# hsp90a Heat shock protein 90-associated, Neurospora crassa

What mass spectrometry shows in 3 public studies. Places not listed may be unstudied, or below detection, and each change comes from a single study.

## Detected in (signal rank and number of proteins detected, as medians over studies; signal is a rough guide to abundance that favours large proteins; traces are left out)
  cultured cells; no. 840 of 3200 (2 studies, 600 to 1100)
  mycelium; no. 1100 of 3600 (1 study)
  conidia; no. 1300 of 3600 (1 study)